## Kynurenine--oxoglutarate transaminase 1 (Kyat1) in Mus musculus [Q8BTY1]

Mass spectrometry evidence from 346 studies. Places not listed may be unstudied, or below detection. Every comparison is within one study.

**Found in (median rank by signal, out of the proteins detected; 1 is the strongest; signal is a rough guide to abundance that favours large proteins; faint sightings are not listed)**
* saliva; #230 of 2700 (1 study)
* rectus femoris muscle; #570 of 2700 (1 study)
* liver; #790 of 4600 (90 studies, middle half 650 to 980)
* left atrium; #890 of 5300 (2 studies, 720 to 1100)
* tibialis anterior muscle; #550 of 2000 (3 studies, 520 to 1900)
* right atrium; #950 of 5500 (2 studies, 720 to 1200)
* pancreas; #1200 of 7400 (2 studies, 1100 to 1400)
* heart infarct border zone; #810 of 2900 (1 study)
* paw skin; #1300 of 6900 (2 studies, 1100 to 1500)
* kidney; #1100 of 5200 (23 studies, middle half 930 to 1900)
* cardiomyocytes; #980 of 3900 (2 studies, 810 to 1100)
* right ventricle; #1100 of 4800 (4 studies, 760 to 1200)
* left ventricle; #1100 of 4700 (6 studies, 760 to 1300)
* extensor digitorum longus muscle; #920 of 3400 (2 studies, 840 to 1000)
* soleus muscle; #1100 of 4200 (7 studies, 510 to 2800)
* primary hepatocytes; #1100 of 4900 (2 studies, 630 to 1700)
* flexor digitorum brevis muscle; #680 of 1700 (1 study)
* heart; #1100 of 3900 (29 studies, middle half 900 to 1500)
* round spermatids; #1400 of 6100 (2 studies, 1100 to 1600)
* sperm; #1200 of 4200 (3 studies, 960 to 1500)
* hepatocytes; #1200 of 3900 (5 studies, 510 to 2700)
* stomach; #1600 of 7700 (3 studies, 1200 to 1800)
* muscle-tendon junction; #1100 of 3400 (1 study)
* kidney cortex; #780 of 1700 (1 study)
* lacrimal gland; #750 of 1500 (1 study)
* gastrocnemius muscle; #1100 of 3400 (5 studies, 450 to 2800)
* neural retina; #1600 of 6200 (2 studies, 970 to 2200)
* quadriceps muscle; #1100 of 3100 (3 studies, 1000 to 2800)
* heart left ventricle; #980 of 2200 (5 studies, 920 to 1200)
* lens fiber cells; #1000 of 2300 (1 study)
* skin; #1500 of 5100 (2 studies, 1100 to 1900)
* prostate; #1200 of 3100 (2 studies)
* testis; #1700 of 5900 (7 studies, 960 to 4900)
* skeletal muscle; #1300 of 3600 (13 studies, middle half 1000 to 1900)
* retina; #1500 of 4500 (10 studies, middle half 1200 to 1700)
* cortex; #2000 of 6700 (1 study)
* brown adipose tissue; #1700 of 4600 (9 studies, middle half 1400 to 2300)
* submandibular gland; #1600 of 3900 (1 study)
* tendon; #1600 of 3600 (1 study)
* midbrain; #1900 of 5100 (1 study)
* neuroblastoma tumor; #2500 of 8200 (2 studies, 2300 to 2700)
* skeletal muscle fibers; #1200 of 1800 (1 study)
* forebrain; #2400 of 7600 (1 study)
* Hepa 1-6 cells; #2500 of 7800 (1 study)
* nucleus pulposus; #1900 of 4300 (1 study)
* spinal cord; #2100 of 5400 (2 studies, 1700 to 2600)
* alveolar type 2 cells; #1800 of 3700 (1 study)
* large intestine; #2600 of 7300 (1 study)
* triceps brachii muscle; #1300 of 2000 (1 study)
* sublingual gland; #1900 of 3900 (1 study)
* gonadal adipose tissue; #2400 of 6400 (1 study)
* jejunum; #2700 of 7600 (2 studies, 1800 to 3600)
* spermatocytes; #2600 of 7000 (1 study)
* thalamus; #3200 of 8800 (1 study)
* pancreatic islets; #2900 of 7200 (4 studies, 1600 to 3400)
* muscle; #2000 of 3500 (2 studies, 1700 to 2300)
* cerebral cortex; #2900 of 7000 (5 studies, 2500 to 4300)
* adipose tissue; #2800 of 6500 (1 study)
* cerebellum; #2800 of 6000 (6 studies, 1700 to 4000)
* epididymal white adipose tissue; #2700 of 5500 (4 studies, 2100 to 3200)
* hippocampus; #2700 of 5500 (19 studies, middle half 2200 to 3100)
* lens; #2100 of 3200 (1 study)
* nucleus accumbens; #2800 of 5400 (1 study)
* kidney tubules; #3000 of 6100 (2 studies, 2800 to 3100)
* lung; #3100 of 6600 (11 studies, middle half 2600 to 4000)
* hypothalamus; #3100 of 6600 (4 studies, 1900 to 3700)
* glomeruli; #3800 of 9700 (1 study)
* astrocytes; #3200 of 6800 (2 studies, 2400 to 4100)
* striatum; #2900 of 5400 (6 studies, 2100 to 5300)
* brain; #3100 of 6000 (22 studies, middle half 2400 to 3500)
* spermatogonia; #3400 of 7300 (1 study)
* reprogrammed hepatocytes; #2500 of 3800 (1 study)
* Paneth cells (Mus musculus with Salmonella enterica); #2800 of 4600 (1 study)
* visceral adipose tissue; #3300 of 6300 (2 studies, 2100 to 4400)
* Paneth cells; #2800 of 4600 (1 study)
* subcutaneous adipose tissue; #3300 of 6200 (2 studies, 2600 to 4100)
* diaphragm; #3300 of 6100 (1 study)
* thoracic aorta; #3800 of 7900 (1 study)
* small intestine; #3500 of 6900 (1 study)
* liver sinusoidal endothelial cells; #3500 of 6500 (1 study)
* brain endothelial cells; #3700 of 6400 (2 studies, 3500 to 3900)
* N9 microglia; #3700 of 6300 (1 study)
* B16 cells; #3500 of 5600 (1 study)
* subcutaneous white adipose tissue; #3600 of 6100 (3 studies, 2700 to 3900)
* Th2 cells; #4000 of 7200 (1 study)
* pancreatic epithelial cells; #3500 of 5400 (1 study)
* pancreatic cancer organoids; #3400 of 5100 (1 study)
* CD8+ T cells; #3900 of 6900 (4 studies, 2500 to 5000)
* small cell lung cancer cells; #3600 of 5700 (1 study)
* colon; #4600 of 9400 (2 studies, 4200 to 5000)
* B cells; #4000 of 7000 (2 studies)
* distal colon; #3700 of 6000 (1 study)
* MH22a cells; #3900 of 6300 (1 study)
* Th17 cells; #3900 of 6000 (1 study)
* mini-oocytes; #3900 of 6000 (1 study)
* spinal cord stem cell cultures; #4400 of 7700 (1 study)
* intestine; #4400 of 7600 (3 studies, 970 to 4900)
* kidney glomerulus; #4800 of 8800 (1 study)
* sciatic nerve; #4300 of 6800 (4 studies, 3000 to 4900)
* prefrontal cortex; #4100 of 6300 (2 studies, 4100 to 4200)
* CD4+ T cells; #4400 of 7100 (3 studies, 4100 to 5000)
* blood progenitor cells; #4900 of 8300 (1 study)
* primary neurons; #5200 of 9200 (1 study)
* embryonic stem cells; #4600 of 7200 (1 study)
* microglia; #4600 of 7000 (3 studies, 3700 to 5600)
* spleen; #5000 of 8200 (6 studies, 2800 to 5400)
* cortical astrocytes; #4500 of 6500 (1 study)
* embryo head; #4800 of 7400 (1 study)
* cortical neurons; #5000 of 7700 (2 studies, 4500 to 5500)
* bone marrow; #5000 of 7600 (2 studies, 3700 to 6200)
* podocytes; #5000 of 7400 (1 study)
* gonadal white adipocytes; #5200 of 7600 (1 study)

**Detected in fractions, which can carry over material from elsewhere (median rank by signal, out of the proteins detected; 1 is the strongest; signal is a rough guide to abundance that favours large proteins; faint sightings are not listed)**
* primary hepatocytes, culture medium; #250 of 2900 (1 study)
* retina photoreceptor segments, photoreceptor segments; #320 of 3000 (1 study)
* retina outer nuclear layer, outer nuclear layer; #340 of 3200 (1 study)
* liver, cytoplasm; #740 of 6600 (1 study)
* liver, post-nuclear supernatant; #870 of 3800 (1 study)

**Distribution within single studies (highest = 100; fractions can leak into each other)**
* liver 100, kidney 49, brain 15
* liver 100, kidney 66, brain 24
* heart 100, kidney 94, skeletal muscle 73, liver 56, down to spleen 7
* paw skin 100, dorsal spinal cord 21, sciatic nerve 19, dorsal root ganglion 8
* fractions of neural stem cells: cytosol 100, whole 40, nucleus 39

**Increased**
* mTOR inhibitor (5 days) vs normal E4.5, in single pre-implantation mouse embryos: 3.4x (n=4)
* LPS plus dexamethasone vs LPS alone (24 h), in bone marrow-derived macrophages differentiated in vitro with M-CSF from C57BL/6J mice: 2.1x (n=4)
* 4 weeks vs 1 week of age, in brain of C57BL/6J mice: 1.8x (n=9)
* Usp30 knockout vs wild type, IL-2 maintained, in in vitro activated cytotoxic T lymphocytes from mouse, maintained in IL-2: 1.6x (n=4)
* Usp30 knockout vs wild type, both restimulated with anti-CD3 for 4.5 h, in in vitro activated cytotoxic T lymphocytes from mouse, maintained in IL-2: 1.6x (n=4)
* differentiated enterocyte-like state (Wnt inhibition with IWP-2) vs crypt-like state (Wnt stimulation with CHIR99021), in mini-gut organoids grown from mouse Lgr5+ intestinal stem cells in Matrigel: 2.8x (n=3)
* differentiated (Wnt inhibition, IWP-2) vs crypt-like (Wnt stimulation, CHIR99021), in mini-gut organoids grown in Matrigel from mouse Lgr5+ intestinal stem cells: 2.9x (n=3)
* 4 weeks vs 1 week of age, in kidney of C57BL/6J mice: 1.9x (n=10)
* SEKI melanoma xenograft cachexia vs tumour-free controls, females, in liver of BALB/c nude mice: 1.5x (n=2)
* NPLC0393 vs no NPLC0393, both with CCl4, in liver of male C57BL/6 mice: 1.4x (n=3)
* 4 weeks vs 1 week of age, in liver of C57BL/6J mice: 2.4x (n=10)
* liver-specific Lonp1 knockout vs wild type, in liver of mice: 1.8x (n=3)
* beta-cell Vps41 knockout vs floxed control, in pancreatic islets of female mice: 1.7x (n=3)
* early pachytene vs zygotene spermatocytes, in sorted male germ cells from mouse testis: 1.6x (n=3)

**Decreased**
* activated vs naive, in primary B cells from mouse lymph nodes: 2.9x (n=3)
* LPS and IL-4 (24 h) vs naive, in CD19+ B cells sorted from lymph nodes of adult C57BL/6 mice: 4.1x (n=3)
* anti-CD40 (40 h) vs naive, in B cells purified from lymph nodes of adult C57BL/6 mice: 4.4x (n=3)
* anti-IgM (40 h) vs naive, in B cells purified from lymph nodes of adult C57BL/6 mice: 9.4x (n=3)
* anti-IgM + anti-CD40 (40 h) vs naive, in B cells purified from lymph nodes of adult C57BL/6 mice: 10x (n=3)
* anti-IgM + anti-CD40 + IL-4 (40 h) vs naive, in B cells purified from lymph nodes of adult C57BL/6 mice: 7x (n=3)
* anti-IgM + IL-4 (40 h) vs naive, in B cells purified from lymph nodes of adult C57BL/6 mice: 5.2x (n=3)
* Compound 27 Elovl1 inhibitor (5 days) vs vehicle, in cytoplasmic fraction of bone marrow cells from INR leukemic mice co-cultured with bone marrow endothelial cells: 1.8x (n=3)
* diet-induced obesity (high-fat diet) vs normal chow control, in brown adipose tissue of adult male C57BL/6J mice: 1.7x (n=6)
* CD3/CD28 stimulation for 48 h vs not stimulated, Foxk1 knockout, in CD8+ T cells from wild-type mice: 2.1x (n=4)
* wild-type C. rodentium-attached cells (6 dpi) vs uninfected, in EpCAM+ colonic epithelial cells sorted from distal colon of C57BL/6 mice: 6x (n=3)
* CRM12 C. rodentium-attached cells (6 dpi) vs uninfected, in EpCAM+ colonic epithelial cells sorted from distal colon of C57BL/6 mice: 3.9x (n=3)
* treated vs untreated, in distal colon of mice: 1.5x (n=8)
* CYLD-deficient vs wild-type, day 3 of reprogramming, in mouse embryonic fibroblasts and early iPSC colonies during reprogramming with Yamanaka factors: quantified only in WT day 3 (n=3)
* CYLD-deficient vs wild-type, day 4 of reprogramming, in mouse embryonic fibroblasts and early iPSC colonies during reprogramming with Yamanaka factors: quantified only in WT day 4 (n=3)
* serum/LIF steady state vs 2iL ground state, in mouse E14Tg2a embryonic stem cells: quantified only in 2iL ground state (n=3)
* epiblast-like stem cells (72 h) vs 2iL ground state, in mouse E14Tg2a embryonic stem cells: quantified only in 2iL ground state (n=3)
* 2iL to serum/LIF for 1 day vs 2iL, in mouse E14Tg2a embryonic stem cells: quantified only in 2iL ground state (n=3)
* 2iL to serum/LIF for 3 days vs 2iL, in mouse E14Tg2a embryonic stem cells: quantified only in 2iL ground state (n=3)
* 2iL to serum/LIF for 7 days vs 2iL, in mouse E14Tg2a embryonic stem cells: quantified only in 2iL ground state (n=3)
* heterozygous Chchd10 mutant knock-in vs wild type, in heart tissue of mice: 1.8x (n=4)
* cardiac-specific Cox10 knockout vs wild type, in heart of young mice: 1.4x (n=5)
* Rbm20-R636Q homozygous (DCM) vs wild type, both given PBS, in hearts of mice: 1.4x (n=4)
* unilateral ureteral obstruction vs sham operation, in kidney of adult mice: 8.9x (n=5)
* CDAHFD vs regular chow, in liver of mice: 1.6x (n=6)
* advanced NASH (fibrotic) vs normal, in liver of mice: 1.8x (n=8)
* polypharmacy vs untreated control, in liver of aged male C57BL/6J mice: 1.5x (n=8)
* high-fat diet vs regular chow diet, 3 months, in liver of Ldlr-deficient mice: 1.6x (n=6)
* high-fat diet vs regular chow diet, 6 months, in liver of Ldlr-deficient mice: 2x (n=6)
* fast food-mimicking diet vs low-fat diet, both at 22 °C for 24 weeks, in liver of adult male mice: 2.1x (n=6)
* high-fat diet vs normal chow diet, in liver of mice: 2x (n=8)
* tirapazamine-resistant subline (kept in 5 µM tirapazamine) vs parental line, in mouse MH22a hepatoma cells: 1.5x (n=3)
* Pkp2 conditional knockout vs control, in right ventricle of mice: 1.4x (n=5)
* high-fat diet, L-NAME and chronic hypoxia vs standard chow diet, in right ventricle of adult mice: 1.6x (n=4)

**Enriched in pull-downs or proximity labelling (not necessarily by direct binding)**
* BMAL1 pull-down vs IgG control, with benzonase, in benzonase-treated chromatin immunoprecipitates from formaldehyde-crosslinked liver of C57BL/6N mice: 2.2x (n=4)

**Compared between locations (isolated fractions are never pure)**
* cTECs vs mTECs, in Mus musculus: 1.8x lower (n=3)
* distal vs proximal colon epithelium, in Mus musculus: 2.1x higher (n=4)
* dorsal spinal cord vs dorsal root ganglia, in Mus musculus: 2.6x higher (n=6)
* kidney vs brain, in Mus musculus: 3.1x higher (n=2)
* kidney vs brain, in Mus musculus: 2.7x higher (n=2)
* kidney vs liver, ZT10, in Mus musculus nuclear extract: 5x lower (n=3)
* lobule layer 8 vs lobule layer 1, in hepatocytes sorted by CD73 and E-cadherin from mouse liver: 2.8x higher (n=5)
* liver vs brain, in Mus musculus: 6.5x higher (n=2)
* liver vs brain, in Mus musculus: 4.1x higher (n=2)
* nucleus vs cytosol, in mouse neural stem cells: 2.6x lower (n=4)